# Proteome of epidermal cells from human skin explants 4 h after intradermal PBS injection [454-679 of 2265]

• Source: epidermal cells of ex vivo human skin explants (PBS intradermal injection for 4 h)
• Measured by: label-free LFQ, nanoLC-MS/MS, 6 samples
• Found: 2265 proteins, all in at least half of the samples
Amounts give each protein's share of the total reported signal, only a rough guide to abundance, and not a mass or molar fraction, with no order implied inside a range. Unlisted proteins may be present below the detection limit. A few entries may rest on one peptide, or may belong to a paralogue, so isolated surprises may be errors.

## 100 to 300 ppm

| Gene | Description |
| --- | --- |
| ACAD8 | Isobutyryl-CoA dehydrogenase, mitochondrial |
| ACAD9 | Complex I assembly factor ACAD9, mitochondrial |
| ADK | Adenosine kinase |
| AGA | N(4)-(beta-N-acetylglucosaminyl)-L-asparaginase |
| AHCY | Adenosylhomocysteinase |
| AKR1C1/AKR1C3/AKR1C2/… | Aldo-keto reductase family 1 member C1 |
| AKR7A2/AKR7L/AKR7A3 | Aflatoxin B1 aldehyde reductase member 2 |
| ALDOC | Fructose-bisphosphate aldolase C |
| ANKRD35 | Ankyrin repeat domain-containing protein 35 |
| AP2A2 | AP-2 complex subunit alpha-2 |
| APMAP | Adipocyte plasma membrane-associated protein |
| ARF1/ARF3/ARF5 | ADP-ribosylation factor 1 |
| ARFIP1 | Arfaptin-1 |
| ARHGAP1 | Rho GTPase-activating protein 1 |
| ARL8B | ADP-ribosylation factor-like protein 8B |
| ARPC1A | Actin-related protein 2/3 complex subunit 1A |
| ARPC2 | Actin-related protein 2/3 complex subunit 2 |
| ASAH1 | Acid ceramidase |
| ASS1 | Argininosuccinate synthase |
| ATP1B3 | Sodium/potassium-transporting ATPase subunit beta-3 |
| ATP2B4/ATP2B3/ATP2B2 | Plasma membrane calcium-transporting ATPase 4 |
| ATP5PD | ATP synthase peripheral stalk subunit d, mitochondrial |
| BAG6 | Large proline-rich protein BAG6 |
| BICD2/BICD1 | Protein bicaudal D homolog 2 |
| BLOC1S3 | Biogenesis of lysosome-related organelles complex 1 subunit 3 |
| BLVRB | Flavin reductase (NADPH) |
| C1QBP | Complement component 1 Q subcomponent-binding protein, mitochondrial |
| C6orf132 | Uncharacterized protein C6orf132 |
| CALR | Calreticulin |
| CALU | Calumenin |
| CBR3 | Carbonyl reductase [NADPH] 3 |
| CCDC47 | PAT complex subunit CCDC47 |
| CCDC6 | Coiled-coil domain-containing protein 6 |
| CCT6A | T-complex protein 1 subunit zeta |
| CHCHD2/CHCHD2P9 | Coiled-coil-helix-coiled-coil-helix domain-containing protein 2 |
| CHD4/CHD5 | Chromodomain-helicase-DNA-binding protein 4 |
| CKB | Creatine kinase B-type |
| CLUH | Clustered mitochondria protein homolog |
| COL1A2 | Collagen alpha-2(I) chain |
| COMP | Cartilage oligomeric matrix protein |
| COMT | Catechol O-methyltransferase |
| COPA | Coatomer subunit alpha |
| CORO1B | Coronin-1B |
| CROCC/CROCCP3 | Rootletin |
| CRYAB | Alpha-crystallin B chain |
| CS | Citrate synthase, mitochondrial |
| CSTB | Cystatin-B |
| CYB5B | Cytochrome b5 type B |
| CYFIP1/CYFIP2 | Cytoplasmic FMR1-interacting protein 1 |
| DAD1 | Dolichyl-diphosphooligosaccharide--protein glycosyltransferase subunit DAD1 |
| DCPS | m7GpppX diphosphatase |
| DCTN1 | Dynactin subunit 1 |
| DCXR | L-xylulose reductase |
| DDOST | Dolichyl-diphosphooligosaccharide--protein glycosyltransferase 48 kDa subunit |
| DDX1 | ATP-dependent RNA helicase DDX1 |
| DFFA | DNA fragmentation factor subunit alpha |
| DHX15 | ATP-dependent RNA helicase DHX15 |
| DIAPH1 | Protein diaphanous homolog 1 |
| DLGAP4 | Disks large-associated protein 4 |
| DNAJB1 | DnaJ homolog subfamily B member 1 |
| DNPH1 | 5-hydroxymethyl-dUMP N-hydrolase |
| DPP7 | Dipeptidyl peptidase 2 |
| DR1 | Protein Dr1 |
| DSG3 | Desmoglein-3 |
| DYNLL1/DYNLL2 | Dynein light chain 1, cytoplasmic |
| EEF1B2 | Elongation factor 1-beta |
| EFTUD2 | 116 kDa U5 small nuclear ribonucleoprotein component |
| EIF2S1 | Eukaryotic translation initiation factor 2 subunit 1 |
| EIF3L | Eukaryotic translation initiation factor 3 subunit L |
| EIF4A3 | Eukaryotic initiation factor 4A-III |
| EML2 | Echinoderm microtubule-associated protein-like 2 |
| EPS8L1 | Epidermal growth factor receptor kinase substrate 8-like protein 1 |
| ERAP1 | Endoplasmic reticulum aminopeptidase 1 |
| ERP44 | Endoplasmic reticulum resident protein 44 |
| ETFB | Electron transfer flavoprotein subunit beta |
| F5 | Coagulation factor V |
| FAM98C | Protein FAM98C |
| FDXR | NADPH:adrenodoxin oxidoreductase, mitochondrial |
| FH | Fumarate hydratase, mitochondrial |
| FKBP3 | Peptidyl-prolyl cis-trans isomerase FKBP3 |
| FN1 | Fibronectin |
| FSCN1 | Fascin |
| G3BP1 | Ras GTPase-activating protein-binding protein 1 |
| GAA | Lysosomal alpha-glucosidase |
| GBF1 | Golgi-specific brefeldin A-resistance guanine nucleotide exchange factor 1 |
| GDI1 | Rab GDP dissociation inhibitor alpha |
| GNAI3 | Guanine nucleotide-binding protein G(i) subunit alpha-3 |
| GNAS/GNAL/GNAT1/… | Guanine nucleotide-binding protein G(s) subunit alpha isoforms short |
| GOLGA4 | Golgin subfamily A member 4 |
| GRIPAP1 | GRIP1-associated protein 1 |
| GSN | Gelsolin |
| GSS | Glutathione synthetase |
| H1-5 | Histone H1.5 |
| H6PD | GDH/6PGL endoplasmic bifunctional protein |
| HARS1/HARS2 | Histidine--tRNA ligase, cytoplasmic |
| HDGF | Hepatoma-derived growth factor |
| HEXIM1 | Protein HEXIM1 |
| HGS | Hepatocyte growth factor-regulated tyrosine kinase substrate |
| HINT1 | Adenosine 5'-monophosphoramidase HINT1 |
| HLA-C | HLA class I histocompatibility antigen, C alpha chain |
| HNRNPA3 | Heterogeneous nuclear ribonucleoprotein A3 |
| HNRNPF | Heterogeneous nuclear ribonucleoprotein F |
| HNRNPUL2 | Heterogeneous nuclear ribonucleoprotein U-like protein 2 |
| HOOK3 | Protein Hook homolog 3 |
| HPRT1 | Hypoxanthine-guanine phosphoribosyltransferase |
| HSPE1 | 10 kDa heat shock protein, mitochondrial |
| IARS1 | Isoleucine--tRNA ligase, cytoplasmic |
| ILF2 | Interleukin enhancer-binding factor 2 |
| IMMT | MICOS complex subunit MIC60 |
| ITGA6 | Integrin alpha-6 |
| KCTD12/KCTD16 | BTB/POZ domain-containing protein KCTD12 |
| KIF5B | Kinesin-1 heavy chain |
| KRT78 | Keratin, type II cytoskeletal 78 |
| LANCL1 | Glutathione S-transferase LANCL1 |
| LRPPRC | Leucine-rich PPR motif-containing protein, mitochondrial |
| LSS | Lanosterol synthase |
| MAPRE1 | Microtubule-associated protein RP/EB family member 1 |
| MAT2A | S-adenosylmethionine synthase isoform type-2 |
| MINK1/MAP4K4/TNIK | Misshapen-like kinase 1 |
| MOGS | Mannosyl-oligosaccharide glucosidase |
| MPST | 3-mercaptopyruvate sulfurtransferase |
| MTCH2 | Mitochondrial carrier homolog 2 |
| MTDH | Protein LYRIC |
| MVP | Major vault protein |
| MYO18A | Unconventional myosin-XVIIIa |
| NAPA/NAPB | Alpha-soluble NSF attachment protein |
| NDRG1 | Protein NDRG1 |
| NDUFA13 | NADH dehydrogenase [ubiquinone] 1 alpha subcomplex subunit 13 |
| NDUFA8 | NADH dehydrogenase [ubiquinone] 1 alpha subcomplex subunit 8 |
| NDUFA9 | NADH dehydrogenase [ubiquinone] 1 alpha subcomplex subunit 9, mitochondrial |
| NDUFB4 | NADH dehydrogenase [ubiquinone] 1 beta subcomplex subunit 4 |
| NDUFB8 | NADH dehydrogenase [ubiquinone] 1 beta subcomplex subunit 8, mitochondrial |
| NDUFS2 | NADH dehydrogenase [ubiquinone] iron-sulfur protein 2, mitochondrial |
| NHSL3 | NHS-like protein 3 |
| NIT2 | Omega-amidase NIT2 |
| NOP58 | Nucleolar protein 58 |
| OGDH/OGDHL | 2-oxoglutarate dehydrogenase complex component E1 |
| OPTN | Optineurin |
| OSTF1 | Osteoclast-stimulating factor 1 |
| PACSIN3 | Protein kinase C and casein kinase substrate in neurons protein 3 |
| PAFAH1B1 | Platelet-activating factor acetylhydrolase IB subunit beta |
| PARK7 | Parkinson disease protein 7 |
| PCYOX1 | Prenylcysteine oxidase 1 |
| PCYT1A/PCYT1B | Choline-phosphate cytidylyltransferase A |
| PEBP1 | Phosphatidylethanolamine-binding protein 1 |
| PFN1 | Profilin-1 |
| PGAM1/PGAM2/PGAM4 | Phosphoglycerate mutase 1 |
| PGAM5 | Serine/threonine-protein phosphatase PGAM5, mitochondrial |
| PITHD1 | PITH domain-containing protein 1 |
| PNP | Purine nucleoside phosphorylase |
| PRDX3 | Thioredoxin-dependent peroxide reductase, mitochondrial |
| PRDX4 | Peroxiredoxin-4 |
| PRKAR2A | cAMP-dependent protein kinase type II-alpha regulatory subunit |
| PRPF19 | Pre-mRNA-processing factor 19 |
| PSMA3 | Proteasome subunit alpha type-3 |
| PSMB2 | Proteasome subunit beta type-2 |
| PSMB3 | Proteasome subunit beta type-3 |
| PSMC2 | 26S proteasome regulatory subunit 7 |
| PSMC5 | 26S proteasome regulatory subunit 8 |
| PSMD11 | 26S proteasome non-ATPase regulatory subunit 11 |
| PSMD9 | 26S proteasome non-ATPase regulatory subunit 9 |
| PSPC1 | Paraspeckle component 1 |
| PTBP1 | Polypyrimidine tract-binding protein 1 |
| PTGS1 | Prostaglandin G/H synthase 1 |
| RDH12 | Retinol dehydrogenase 12 |
| RO60 | RNA-binding protein RO60 |
| RPL4 | Large ribosomal subunit protein uL4 |
| RPL7 | Large ribosomal subunit protein uL30 |
| RPS11 | Small ribosomal subunit protein uS17 |
| RPS14 | Small ribosomal subunit protein uS11 |
| RPS15A | Small ribosomal subunit protein uS8 |
| RPS25 | Small ribosomal subunit protein eS25 |
| RPS3A | Small ribosomal subunit protein eS1 |
| RUVBL1 | RuvB-like 1 |
| SARG | Specifically androgen-regulated gene protein |
| SEC11A | Signal peptidase complex catalytic subunit SEC11A |
| SEC13 | Protein SEC13 homolog |
| SEC22B | Vesicle-trafficking protein SEC22b |
| SEC31A | Protein transport protein Sec31A |
| SERPINF1 | Pigment epithelium-derived factor |
| SF3A1 | Splicing factor 3A subunit 1 |
| SH3BGRL3 | SH3 domain-binding glutamic acid-rich-like protein 3 |
| SH3GLB2 | Endophilin-B2 |
| SKP1 | S-phase kinase-associated protein 1 |
| SLC25A12 | Electrogenic aspartate/glutamate antiporter SLC25A12, mitochondrial |
| SLC25A5/SLC25A31 | ADP/ATP translocase 2 |
| SMARCC1 | SWI/SNF complex subunit SMARCC1 |
| SMC3 | Structural maintenance of chromosomes protein 3 |
| SNRNP200 | U5 small nuclear ribonucleoprotein 200 kDa helicase |
| SNRPD1 | Small nuclear ribonucleoprotein Sm D1 |
| SNX2 | Sorting nexin-2 |
| SORD | Sorbitol dehydrogenase |
| SPAG9/MAPK8IP3 | C-Jun-amino-terminal kinase-interacting protein 4 |
| SQOR | Sulfide:quinone oxidoreductase, mitochondrial |
| SRI | Sorcin |
| SRSF10/SRSF12 | Serine/arginine-rich splicing factor 10 |
| STOML2 | Stomatin-like protein 2, mitochondrial |
| STX8 | Syntaxin-8 |
| SUB1 | Activated RNA polymerase II transcriptional coactivator p15 |
| SULT2B1 | Sulfotransferase 2B1 |
| SUSD2 | Sushi domain-containing protein 2 |
| TARS1 | Threonine--tRNA ligase 1, cytoplasmic |
| TCEA1 | Transcription elongation factor A protein 1 |
| TIMM8A | Mitochondrial import inner membrane translocase subunit Tim8 A |
| TMEM33 | Transmembrane protein 33 |
| TOLLIP | Toll-interacting protein |
| TOR1AIP1 | Torsin-1A-interacting protein 1 |
| TPD52L2 | Tumor protein D54 |
| TRAP1 | Heat shock protein 75 kDa, mitochondrial |
| TRIM28 | Transcription intermediary factor 1-beta |
| TWF1 | Twinfilin-1 |
| TWF2 | Twinfilin-2 |
| TXLNA | Alpha-taxilin |
| UBQLN2 | Ubiquilin-2 |
| UBXN1 | UBX domain-containing protein 1 |
| UNC45A | Protein unc-45 homolog A |
| UQCRB | Cytochrome b-c1 complex subunit 7 |
| UQCRQ | Cytochrome b-c1 complex subunit 8 |
| USO1 | General vesicular transport factor p115 |
| VAMP2 | Vesicle-associated membrane protein 2 |
| VPS26A | Vacuolar protein sorting-associated protein 26A |
| WASF2 | Actin-binding protein WASF2 |
| WDR1 | WD repeat-containing protein 1 |
| YAP1 | Transcriptional coactivator YAP1 |
| ZC3H15 | Zinc finger CCCH domain-containing protein 15 |
| ZC3HAV1 | Zinc finger CCCH-type antiviral protein 1 |